**Danio rerio rhbg (Ammonium transporter Rh type B)**

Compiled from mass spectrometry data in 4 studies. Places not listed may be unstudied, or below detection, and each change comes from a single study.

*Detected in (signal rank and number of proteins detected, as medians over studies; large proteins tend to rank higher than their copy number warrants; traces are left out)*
- retina | #180 of 1300 (1 study)
- brain | #390 of 800 (1 study)
- larval trunk | #1200 of 5700 (1 study)
- larva | #1900 of 6000 (1 study)